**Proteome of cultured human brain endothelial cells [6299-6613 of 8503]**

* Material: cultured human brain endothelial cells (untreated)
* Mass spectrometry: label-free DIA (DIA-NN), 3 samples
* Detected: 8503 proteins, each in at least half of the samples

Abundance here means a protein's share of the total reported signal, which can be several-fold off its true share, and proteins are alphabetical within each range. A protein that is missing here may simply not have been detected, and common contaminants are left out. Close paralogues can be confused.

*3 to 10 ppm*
* ABCD4, Lysosomal cobalamin transporter ABCD4
* ABL1, Tyrosine-protein kinase ABL1
* ABL2, Tyrosine-protein kinase ABL2
* ACADS, Short-chain specific acyl-CoA dehydrogenase, mitochondrial
* ACOT11, Acyl-coenzyme A thioesterase 11
* ACTR5, Actin-related protein 5
* ADAT3, Probable inactive tRNA-specific adenosine deaminase-like protein 3
* ADCY6, Adenylate cyclase type 6
* AFTPH, Aftiphilin
* AGO3, Protein argonaute-3
* AHDC1, Transcription factor Gibbin
* ALKBH3, Alpha-ketoglutarate-dependent dioxygenase alkB homolog 3
* AMBRA1, Activating molecule in BECN1-regulated autophagy protein 1
* AMZ2, Archaemetzincin-2
* ANAPC10, Anaphase-promoting complex subunit 10
* ANKRD28, Serine/threonine-protein phosphatase 6 regulatory ankyrin repeat subunit A
* AP5S1, AP-5 complex subunit sigma-1
* ARFGEF3, Brefeldin A-inhibited guanine nucleotide-exchange protein 3
* ARHGAP23, Rho GTPase-activating protein 23
* ARHGAP26, Rho GTPase-activating protein 26
* ARHGAP28, Rho GTPase-activating protein 28
* ARHGAP4, Rho GTPase-activating protein 4
* ARSK, Arylsulfatase K
* AURKB, Aurora kinase B
* B9D1, B9 domain-containing protein 1
* BAG1, BAG family molecular chaperone regulator 1
* BCL3, B-cell lymphoma 3 protein
* BMP1, Bone morphogenetic protein 1
* BNIP3L, BCL2/adenovirus E1B 19 kDa protein-interacting protein 3-like
* BOLA3, BolA-like protein 3
* BSDC1, BSD domain-containing protein 1
* BTBD10, BTB/POZ domain-containing protein 10
* BTBD19, BTB/POZ domain-containing protein 19
* BUD23, 18S rRNA (guanine-N(7))-methyltransferase
* C18orf21, UPF0711 protein C18orf21
* C1GALT1C1, C1GALT1-specific chaperone 1
* C1orf122, Uncharacterized protein C1orf122
* C1R, Complement C1r subcomponent
* C3, Complement C3
* CADM1, Cell adhesion molecule 1
* CCDC127, Coiled-coil domain-containing protein 127
* CCDC85B, Coiled-coil domain-containing protein 85B
* CCDC97, Coiled-coil domain-containing protein 97
* CCNB1, G2/mitotic-specific cyclin-B1
* CD200, OX-2 membrane glycoprotein
* CDK13, Cyclin-dependent kinase 13
* CDK5RAP1, Mitochondrial tRNA methylthiotransferase CDK5RAP1
* CDK6, Cyclin-dependent kinase 6
* CENPA, Histone H3-like centromeric protein A
* CENPE, Centromere-associated protein E
* CEP192, Centrosomal protein of 192 kDa
* CEP250, Centrosome-associated protein CEP250
* CFH, Complement factor H
* CHIC2, Cysteine-rich hydrophobic domain-containing protein 2
* CLDND1, Claudin domain-containing protein 1
* CNST, Consortin
* COMTD1, Catechol O-methyltransferase domain-containing protein 1
* COQ8B, Atypical kinase COQ8B, mitochondrial
* CPNE7, Copine-7
* CTNNAL1, Alpha-catulin
* CYB561, Transmembrane ascorbate-dependent reductase CYB561
* CYTH1, Cytohesin-1
* DAGLB, Diacylglycerol lipase-beta
* DAXX, Death domain-associated protein 6
* DDX59, Probable ATP-dependent RNA helicase DDX59
* DDX60, Probable ATP-dependent RNA helicase DDX60
* DESI2, Deubiquitinase DESI2
* DGCR8, Microprocessor complex subunit DGCR8
* DHRS3, Short-chain dehydrogenase/reductase 3
* DHTKD1, 2-oxoadipate dehydrogenase complex component E1
* DMAC2, Distal membrane-arm assembly complex protein 2
* DNAJB2, DnaJ homolog subfamily B member 2
* DNAJC30, DnaJ homolog subfamily C member 30, mitochondrial
* DNMT3A, DNA (cytosine-5)-methyltransferase 3A
* DOK1, Docking protein 1
* DPH2, 2-(3-amino-3-carboxypropyl)histidine synthase subunit 2
* DPP8, Dipeptidyl peptidase 8
* DPY19L4, Probable C-mannosyltransferase DPY19L4
* DRAM2, DNA damage-regulated autophagy modulator protein 2
* DTX3L, E3 ubiquitin-protein ligase DTX3L
* DVL3, Segment polarity protein dishevelled homolog DVL-3
* EAF1, ELL-associated factor 1
* EBAG9, Receptor-binding cancer antigen expressed on SiSo cells
* EIF4ENIF1, Eukaryotic translation initiation factor 4E transporter
* EMSY, BRCA2-interacting transcriptional repressor EMSY
* ENO3, Beta-enolase
* ETS1, Protein C-ets-1
* EVA1A, Protein eva-1 homolog A
* EXTL3, Exostosin-like 3
* EZH2, Histone-lysine N-methyltransferase EZH2
* FADS3, Fatty acid desaturase 3
* FAM76B, Protein FAM76B
* FAM98C, Protein FAM98C
* FBXL12, F-box/LRR-repeat protein 12
* FBXL20, F-box/LRR-repeat protein 20
* FBXL6, F-box/LRR-repeat protein 6
* FBXO28, F-box only protein 28
* FBXO4, F-box only protein 4
* FBXO45, F-box/SPRY domain-containing protein 1
* FCHSD1, F-BAR and double SH3 domains protein 1
* FHIP1B, FHF complex subunit HOOK-interacting protein 1B
* FOXC2, Forkhead box protein C2
* FRA10AC1, Protein FRA10AC1
* GABARAP/GABARAPL2/GABARAPL1, Gamma-aminobutyric acid receptor-associated protein
* GARRE1, Granule associated Rac and RHOG effector protein 1
* GAS2L1, GAS2-like protein 1
* GIMAP5, GTPase IMAP family member 5
* GIPC2, PDZ domain-containing protein GIPC2
* GNA12, Guanine nucleotide-binding protein subunit alpha-12
* GPATCH11, G patch domain-containing protein 11
* GPN3, GPN-loop GTPase 3
* GPR89A/GPR89B, Golgi pH regulator A
* GPS2, G protein pathway suppressor 2
* GPX7, Glutathione peroxidase 7
* GSTA5, Glutathione S-transferase A5
* HACD2, Very-long-chain (3R)-3-hydroxyacyl-CoA dehydratase 2
* HAUS7, HAUS augmin-like complex subunit 7
* HDAC4, Histone deacetylase 4
* HDAC8, Histone deacetylase 8
* HEATR5A, HEAT repeat-containing protein 5A
* HELLS, Lymphoid-specific helicase
* HELZ, Probable helicase with zinc finger domain
* HMCES, Abasic site processing protein HMCES
* HOOK2, Protein Hook homolog 2
* HOXB4, Homeobox protein Hox-B4
* IFT56, Intraflagellar transport protein 56
* IQCJ-SCHIP1/SCHIP1, IQCJ-SCHIP1 readthrough transcript protein
* JADE3, Protein Jade-3
* JAG1, Protein jagged-1
* KCTD21, BTB/POZ domain-containing protein KCTD21
* KIAA1549L, UPF0606 protein KIAA1549L
* KIF20A, Kinesin-like protein KIF20A
* KIFC1, Kinesin-like protein KIFC1
* KLHDC4, Kelch domain-containing protein 4
* KLHDC8B, Kelch domain-containing protein 8B
* KLHL11, Kelch-like protein 11
* KLHL42, Kelch-like protein 42
* KMT2A, Histone-lysine N-methyltransferase 2A
* KNSTRN, Small kinetochore-associated protein
* LAMA2, Laminin subunit alpha-2
* LAMB3, Laminin subunit beta-3
* LIPG, Endothelial lipase
* LRCH2, Leucine-rich repeat and calponin homology domain-containing protein 2
* LRRC42, Leucine-rich repeat-containing protein 42
* LYSMD3, LysM and putative peptidoglycan-binding domain-containing protein 3
* MADD, MAP kinase-activating death domain protein
* MAPKBP1, Mitogen-activated protein kinase-binding protein 1
* MED19, Mediator of RNA polymerase II transcription subunit 19
* MED4, Mediator of RNA polymerase II transcription subunit 4
* MED9, Mediator of RNA polymerase II transcription subunit 9
* METTL15, 12S rRNA N(4)-cytidine methyltransferase METTL15
* METTL5, rRNA N(6)-adenosine-methyltransferase METTL5
* MFSD8, Major facilitator superfamily domain-containing protein 8
* MGA, MAX gene-associated protein
* MMAA, Methylmalonic aciduria type A protein, mitochondrial
* MOB3A, MOB kinase activator 3A
* MOCS2, Molybdopterin synthase catalytic subunit
* MTFR1, Mitochondrial fission regulator 1
* MTHFSD, Methenyltetrahydrofolate synthase domain-containing protein
* MTX3, Metaxin-3
* MZT2A, Mitotic-spindle organizing protein 2A
* NDEL1, Nuclear distribution protein nudE-like 1
* NOL3, Nucleolar protein 3
* NOPCHAP1, NOP protein chaperone 1
* NPRL3, GATOR1 complex protein NPRL3
* NR2C2, Nuclear receptor subfamily 2 group C member 2
* NSL1, Kinetochore-associated protein NSL1 homolog
* NSMAF, Protein FAN
* NSUN5, 28S rRNA (cytosine-C(5))-methyltransferase
* NUBPL, Iron-sulfur cluster transfer protein NUBPL
* NUDT18, 8-oxo-dGDP phosphatase NUDT18
* NUDT8, Mitochondrial coenzyme A diphosphatase NUDT8
* OAS1, 2'-5'-oligoadenylate synthase 1
* OBI1, ORC ubiquitin ligase 1
* ODC1, Ornithine decarboxylase
* ODF2, Outer dense fiber protein 2
* OSBPL10, Oxysterol-binding protein-related protein 10
* OSBPL2, Oxysterol-binding protein-related protein 2
* OSBPL7, Oxysterol-binding protein-related protein 7
* PAAT, ATPase PAAT
* PARG, Poly(ADP-ribose) glycohydrolase
* PARP9, Protein mono-ADP-ribosyltransferase PARP9
* PARS2, Probable proline--tRNA ligase, mitochondrial
* PBX2, Pre-B-cell leukemia transcription factor 2
* PCDHGC3, Protocadherin gamma-C3
* PDGFA, Platelet-derived growth factor subunit A
* PDK1, [Pyruvate dehydrogenase (acetyl-transferring)] kinase isozyme 1, mitochondrial
* PDSS2, All trans-polyprenyl-diphosphate synthase PDSS2
* PDZD8, PDZ domain-containing protein 8
* PEX16, Peroxisomal membrane protein PEX16
* PHKA1, Phosphorylase b kinase regulatory subunit alpha, skeletal muscle isoform
* PHLDA1, Pleckstrin homology-like domain family A member 1
* PIAS1, E3 SUMO-protein ligase PIAS1
* PICK1, PRKCA-binding protein
* PIGU, GPI-anchor transamidase component PIGU
* PIK3CB, Phosphatidylinositol 4,5-bisphosphate 3-kinase catalytic subunit beta isoform
* PITPNM1, Membrane-associated phosphatidylinositol transfer protein 1
* PJA1, E3 ubiquitin-protein ligase Praja-1
* PKIA, cAMP-dependent protein kinase inhibitor alpha
* PLCD1, 1-phosphatidylinositol 4,5-bisphosphate phosphodiesterase delta-1
* PLCL1, Inactive phospholipase C-like protein 1
* PLCL2, Inactive phospholipase C-like protein 2
* PLXNA3, Plexin-A3
* PNKD, Probable thioesterase PNKD
* PNPLA8, Calcium-independent phospholipase A2-gamma
* POLD4, DNA polymerase delta subunit 4
* POMGNT2, Protein O-linked-mannose beta-1,4-N-acetylglucosaminyltransferase 2
* POT1, Protection of telomeres protein 1
* POU2F1, POU domain, class 2, transcription factor 1
* PPDPF, Pancreatic progenitor cell differentiation and proliferation factor
* PPM1D, Protein phosphatase 1D
* PPP2R5B, Serine/threonine-protein phosphatase 2A 56 kDa regulatory subunit beta isoform
* PPTC7, Protein phosphatase PTC7 homolog
* PRC1, Protein regulator of cytokinesis 1
* PRKD1, Serine/threonine-protein kinase D1
* PRR12, Proline-rich protein 12
* PRUNE1, Exopolyphosphatase PRUNE1
* PRUNE2, Protein prune homolog 2
* PSEN1, Presenilin-1
* QNG1, Queuosine 5'-phosphate N-glycosylase/hydrolase
* RAB6B, Ras-related protein Rab-6B
* RABL2A/RABL2B, Rab-like protein 2A
* RAD1, Cell cycle checkpoint protein RAD1
* RBMXL1, RNA binding motif protein, X-linked-like-1
* RBSN, Rabenosyn-5
* RC3H1, Roquin-1
* RGS12, Regulator of G-protein signaling 12
* RHBDD1, Rhomboid-related protein 4
* RHBDF1, Inactive rhomboid protein 1
* RIC1, Guanine nucleotide exchange factor subunit RIC1
* RPGR, X-linked retinitis pigmentosa GTPase regulator
* RSRC1, Serine/Arginine-related protein 53
* RUFY2, RUN and FYVE domain-containing protein 2
* SCYL3, Protein-associating with the carboxyl-terminal domain of ezrin
* SELENOW, Selenoprotein W
* SFRP1, Secreted frizzled-related protein 1
* SFXN4, Sideroflexin-4
* SGF29, SAGA-associated factor 29
* SH3RF3, E3 ubiquitin-protein ligase SH3RF3
* SIGIRR, Single Ig IL-1-related receptor
* SLC25A46, Mitochondrial outer membrane protein SLC25A46
* SLC26A2, Sulfate transporter
* SLC35F2, Solute carrier family 35 member F2
* SLC38A9, Neutral amino acid transporter 9
* SLC46A3, Lysosomal proton-coupled steroid conjugate and bile acid symporter SLC46A3
* SLC7A6OS, Probable RNA polymerase II nuclear localization protein SLC7A6OS
* SLMAP, Sarcolemmal membrane-associated protein
* SMC5, Structural maintenance of chromosomes protein 5
* SMG6, Telomerase-binding protein EST1A
* SOX4, Transcription factor SOX-4
* SP1, Transcription factor Sp1
* SPAG5, Sperm-associated antigen 5
* STARD7, StAR-related lipid transfer protein 7, mitochondrial
* STEAP1, STEAP1 protein
* STS, Steryl-sulfatase
* STXBP4, Syntaxin-binding protein 4
* SUCO, SUN domain-containing ossification factor
* SULF1, Extracellular sulfatase Sulf-1
* TAF12, Transcription initiation factor TFIID subunit 12
* TARBP1, tRNA (guanosine(18)-2'-O)-methyltransferase TARBP1
* TAX1BP1, Tax1-binding protein 1
* TBC1D20, TBC1 domain family member 20
* TBC1D8B, TBC1 domain family member 8B
* TCF20, Transcription factor 20
* TCF3, Transcription factor E2-alpha
* TEX2, Testis-expressed protein 2
* TGIF1, Homeobox protein TGIF1
* TGS1, Trimethylguanosine synthase
* THBD, Thrombomodulin
* TMEM14C, Transmembrane protein 14C
* TMEM168, Transmembrane protein 168
* TMEM219, Insulin-like growth factor-binding protein 3 receptor
* TMEM223, Transmembrane protein 223
* TMEM41A, Transmembrane protein 41A
* TMEM51, Transmembrane protein 51
* TNIP1, TNFAIP3-interacting protein 1
* TNRC6A, Trinucleotide repeat-containing gene 6A protein
* TOP3B, DNA topoisomerase 3-beta-1
* TPST1, Protein-tyrosine sulfotransferase 1
* TRAPPC10, Trafficking protein particle complex subunit 10
* TRIM13, E3 ubiquitin-protein ligase TRIM13
* TRIM38, E3 ubiquitin-protein ligase TRIM38
* TRIM59, Tripartite motif-containing protein 59
* TSPAN15, Tetraspanin-15
* TSPAN18, Tetraspanin-18
* TTC3, E3 ubiquitin-protein ligase TTC3
* UBE3B, Ubiquitin-protein ligase E3B
* UBN1, Ubinuclein-1
* UIMC1, BRCA1-A complex subunit RAP80
* UQCC4, Ubiquinol-cytochrome c reductase complex assembly factor 4
* USF1, Upstream stimulatory factor 1
* USF2, Upstream stimulatory factor 2
* UXS1, UDP-glucuronic acid decarboxylase 1
* VANGL1, Vang-like protein 1
* VPS9D1, VPS9 domain-containing protein 1
* WASHC2C, WASH complex subunit 2C
* WDR47, WD repeat-containing protein 47
* WDR73, Integrator complex assembly factor WDR73
* WSCD1, Sialate:O-sulfotransferase 1
* WWC2, Protein WWC2
* XPA, DNA repair protein complementing XP-A cells
* YAF2, YY1-associated factor 2
* YBEY, Endoribonuclease YbeY
* ZBTB21, Zinc finger and BTB domain-containing protein 21
* ZC3H12C, Probable ribonuclease ZC3H12C
* ZCCHC9, Zinc finger CCHC domain-containing protein 9
* ZDHHC24, Probable palmitoyltransferase ZDHHC24
* ZFYVE26, Zinc finger FYVE domain-containing protein 26
* ZKSCAN1, Zinc finger protein with KRAB and SCAN domains 1
* ZMAT3, Zinc finger matrin-type protein 3
* ZMYM2, Zinc finger MYM-type protein 2
* ZNF143, Zinc finger protein 143
* ZNF574, Zinc finger protein 574
* ZNG1F/ZNG1A, Zinc-regulated GTPase metalloprotein activator 1F
* ZNHIT3, Zinc finger HIT domain-containing protein 3